# CD63 – Tetraspanin in Macaca mulatta

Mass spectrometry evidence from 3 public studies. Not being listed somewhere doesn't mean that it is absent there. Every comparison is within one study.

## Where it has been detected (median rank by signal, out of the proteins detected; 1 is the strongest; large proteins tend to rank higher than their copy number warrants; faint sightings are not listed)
* seminal plasma  #590 of 1600 (1 study)
* pituitary gland  #1300 of 7200 (1 study)
* thyroid gland  #1300 of 5000 (1 study)
* lung  #1800 of 6200 (1 study)
* ileocecum  #1900 of 5300 (1 study)
* stomach  #2100 of 6600 (1 study)
* cecum  #2500 of 6500 (1 study)
* duodenum  #2500 of 5900 (1 study)
* carotid artery  #2300 of 4500 (1 study)
* skin of back  #2600 of 5300 (1 study)
* adrenal gland  #3200 of 7100 (1 study)
* pancreas  #2800 of 5300 (1 study)
* thymus  #3200 of 6800 (1 study)
* femoral vein  #2300 of 3300 (1 study)
* liver  #3100 of 4900 (1 study)
* kidney  #3500 of 5900 (1 study)
* hypothalamus  #3900 of 6100 (1 study)
* spleen  #4400 of 6400 (1 study)

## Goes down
* gestation day 110 vs day 85 — albumin-depleted amniotic fluid from pregnant rhesus macaques — 2.5× (n=7)
* gestation day 135 vs day 85 — albumin-depleted amniotic fluid from pregnant rhesus macaques — 2.9× (n=7)